Tnrc6a, Trinucleotide repeat-containing gene 6A protein in Mus musculus

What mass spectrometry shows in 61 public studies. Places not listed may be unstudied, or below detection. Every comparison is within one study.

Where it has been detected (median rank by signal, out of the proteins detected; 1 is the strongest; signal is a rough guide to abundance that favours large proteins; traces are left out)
- cardiomyocytes; rank 510 of 910 (1 study)
- T cells; rank 2400 of 7400 (1 study)
- E0771 cells; rank 2500 of 6000 (1 study)
- B cells; rank 2900 of 7500 (1 study)
- ML-1 cells; rank 2900 of 7000 (1 study)
- spinal cord neural stem cells; rank 2700 of 5400 (1 study)
- Th2 cells; rank 3400 of 7200 (2 studies, 3200 to 3700)
- cortical neurons; rank 3500 of 7000 (2 studies, 3100 to 3900)
- somites; rank 3700 of 7500 (1 study)
- spermatogonia; rank 3700 of 7300 (1 study)
- posterior presomitic mesoderm; rank 3800 of 7400 (1 study)
- IMG microglial cells; rank 4100 of 8300 (1 study)
- head; rank 3500 of 5800 (1 study)
- MEF cells; rank 3300 of 5100 (1 study)
- anterior presomitic mesoderm; rank 4100 of 7500 (1 study)
- hepatoma cells; rank 4500 of 8600 (1 study)
- mIMCD3 cells; rank 3600 of 5400 (1 study)
- spermatocytes; rank 4100 of 7000 (1 study)
- NIH-3T3 cells; rank 4100 of 6800 (1 study)
- lung adenocarcinoma cells; rank 3700 of 5500 (1 study)
- pluripotent stem cells; rank 4200 of 7000 (1 study)
- embryonic fibroblasts; rank 4400 of 7700 (5 studies, 3800 to 4900)
- blood progenitor cells; rank 4600 of 8300 (1 study)
- CD8+ T cells; rank 4400 of 7200 (4 studies, 4200 to 4900)
- embryonic stem cells; rank 4000 of 5700 (3 studies, 3100 to 4000)
- MH22a cells; rank 4200 of 6300 (1 study)
- bone marrow inflammatory monocytes; rank 4400 of 6700 (1 study)
- Th17 cells; rank 4200 of 6000 (1 study)
- γδT17 cells; rank 4200 of 6100 (1 study)
- B16-F10 cells; rank 4600 of 7400 (1 study)
- retina; rank 4800 of 7300 (1 study)
- pancreatic cancer cells; rank 4800 of 7100 (1 study)
- spinal cord stem cell cultures; rank 5000 of 7700 (1 study)
- podocytes; rank 5000 of 7400 (1 study)
- C2C12 cells; rank 5000 of 7200 (1 study)
- Hepa 1-6 cells; rank 5200 of 7800 (1 study)
- ovary; rank 5300 of 7900 (1 study)

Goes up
- primary B cells from mouse lymph nodes, activated in culture; LPS + IL-4 stimulation vs naive: 3.2× (n=3)
- primary B cells from mouse lymph nodes; activated vs naive: quantified only in Activated control (n=3)
- CD19+ B cells sorted from lymph nodes of adult C57BL/6 mice; LPS and IL-4 (24 h) vs naive: 3.8× (n=3)
- B cells purified from lymph nodes of adult C57BL/6 mice; anti-CD40 (40 h) vs naive: 2.3× (n=3)
- B cells purified from lymph nodes of adult C57BL/6 mice; anti-CD40 + IL-4 (40 h) vs naive: 7.1× (n=3)
- B cells purified from lymph nodes of adult C57BL/6 mice; anti-IgM (40 h) vs naive: 4.3× (n=3)
- B cells purified from lymph nodes of adult C57BL/6 mice; anti-IgM + anti-CD40 (40 h) vs naive: 5.6× (n=3); this study has 2 more such comparisons
- primary CD4+ T cells from mice transduced with an empty vector; CD3/CD28 activation for 48 h vs non-stimulated, empty vector: 1.9× (n=4)
- CD8+ T cells from wild-type mice; CD3/CD28 stimulation for 48 h vs not stimulated, Foxk1 knockout: 3.4× (n=4)
- mouse embryonic stem cell-derived gastruloids; 120 h vs 0 h: 1.5× (n=3)
- medium conditioned for 24 h by gonadal white adipose tissue adipocytes from high-fat-diet-fed mice; medium from Atg7 knockout adipocytes vs medium from wild type adipocytes, both on high-fat diet: 2.9× (n=4)
- intestinal epithelial cells isolated from the colon of mice; wild-type Citrobacter rodentium infection vs uninfected: 2.1× (n=2)
- sorted male germ cells from mouse testis; round spermatids vs late diplotene spermatocytes: 1.8× (n=3)

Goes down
- brain of C57BL/6J mice; 4 weeks vs 1 week of age: 2× (n=9)
- primary cortical neurons cultured from E16.5 C57BL/6 mouse embryos; NMDA-induced chemical LTD vs untreated: 1.3× (n=4)
- in vitro activated cytotoxic T lymphocytes from mouse, maintained in IL-2; Usp30 knockout vs wild type, IL-2 maintained: 2.3× (n=4)
- mouse embryonic fibroblasts and early iPSC colonies during reprogramming with Yamanaka factors; day 3 vs day 0 of reprogramming, CYLD-deficient: 1.6× (n=3)
- mouse E14Tg2a embryonic stem cells; epiblast-like stem cells (72 h) vs 2iL ground state: quantified only in 2iL ground state (n=3)
- mouse E14Tg2a embryonic stem cells; 2iL to serum/LIF for 1 day vs 2iL: quantified only in 2iL ground state (n=3)
- mouse E14Tg2a embryonic stem cells; 2iL to serum/LIF for 3 days vs 2iL: quantified only in 2iL ground state (n=3)
- mouse E14Tg2a embryonic stem cells; 2iL to serum/LIF for 7 days vs 2iL: quantified only in 2iL ground state (n=3)
- mouse embryonic fibroblast (MEF) cells; osmotic stress (sucrose 450 mosm/L, 24 h) vs control medium, both mock transfected: 2.1× (n=5)
- sorted male germ cells from mouse testis; zygotene vs leptotene spermatocytes: 2.7× (n=3)
- sorted male germ cells from mouse testis; early diplotene vs late pachytene spermatocytes: 4.6× (n=3)

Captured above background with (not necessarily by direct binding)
- streptavidin pull-downs of biotinylated proteins from cortex of adult mice with astrocyte-specific AAV expression; astrocyte TurboID pull-down vs tdTomato control pull-down, both PBS-injected: quantified only in TurboID PBS (n=3)
- streptavidin pull-downs of biotinylated proteins from cortex of adult mice with astrocyte-specific AAV expression; astrocyte TurboID pull-down vs tdTomato control pull-down, both LPS-injected: quantified only in TurboID LPS (n=3)
- streptavidin pull-downs of BirA*-fusion proximity labeling in mouse embryonic fibroblasts (MEFs); BirA*-Roquin-1 pull-down vs BirA* alone: 68× (n=4)
- anti-FLAG pull-downs from Eif4a2-knockout mouse embryonic stem cells; FLAG-Eif4a2 isoform 1 pull-down vs empty FLAG vector: quantified only in Eif4a2 iso1 (n=3)
- anti-FLAG immunoprecipitates from mouse embryonic stem cells; tagged Ago2 pull-down vs untagged control: quantified only in Ago2 bait (n=3)
- anti-tag immunoprecipitates from mouse embryonic stem cells with endogenously tagged Tnrc6a vs anti-tag immunoprecipitates from mouse embryonic stem cells without tagged Tnrc6a; Tnrc6a pull-down vs control pull-down, treated with RNase A: quantified only in Tnrc6a RNase (n=3)
- streptavidin pull-downs of biotinylated proteins from mouse im-PSC-C2 pancreatic fibroblasts; BirA*-LPP proximity labelling vs BirA* alone: quantified only in LPP bait (n=3)
- streptavidin pull-downs of biotinylated proteins from mouse im-PSC-C2 pancreatic fibroblasts; BirA*-TRIP6 proximity labelling vs BirA* alone: quantified only in TRIP6 bait (n=3)
- co-immunoprecipitations from mouse N2A cells expressing HA-tagged human SFPQ variants or empty vector; wild-type SFPQ pull-down vs empty vector: 5.4× (n=4)
- co-immunoprecipitations from mouse N2A cells expressing HA-tagged human SFPQ variants or empty vector; altSFPQ pull-down vs empty vector: 6× (n=4)
- co-immunoprecipitations from mouse N2A cells expressing HA-tagged human SFPQ variants or empty vector; NLS-truncated SFPQ pull-down vs empty vector: 5.9× (n=4)
- co-immunoprecipitations from mouse N2A cells expressing HA-tagged human SFPQ variants or empty vector; wild-type SFPQ pull-down vs empty vector, both under oxidative stress: 3.6× (n=4); this study has 2 more such comparisons
- streptavidin pull-downs of biotinylated proteins from mouse RAW264.7 macrophage cells expressing TurboID; TurboID-TTP pull-down vs TurboID alone, both after LPS for 4 h: 5.7× (n=3)
- streptavidin pull-downs of biotinylated proteins from mouse RAW264.7 macrophage cells expressing TurboID; TurboID-TTP pull-down vs TurboID alone, both after epoxomicin for 4 h: 3.5× (n=3)

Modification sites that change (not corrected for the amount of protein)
- S1639 phosphorylation (Q3UHK8): mouse embryonic stem cells grown in SILAC medium; etoposide (0.5 µM, 4 h) vs untreated: 1.6× lower (n=2)
- S1804 phosphorylation (Q3UHK8): Erk1-knockout, Erk2-null mouse embryonic stem cells expressing analogue-sensitive Erk2 Q103A and inducible cRAF-ErT2; 4OHT induction of cRAF-ErT2 (2 h) vs non-induced, both with DMSO: 2.4× higher (n=3)
- S1804 phosphorylation (Q3UHK8): Erk1-knockout, Erk2-null mouse embryonic stem cells expressing analogue-sensitive Erk2 Q103A and inducible cRAF-ErT2; 1-NM-PP1 vs DMSO pretreatment, both with 4OHT induction: 2.5× lower (n=3)
- S928 phosphorylation (Q3UHK8): 3T3-L1 adipocytes differentiated in culture from fibroblasts; insulin stimulation vs no insulin, both untreated: 2× higher (n=4)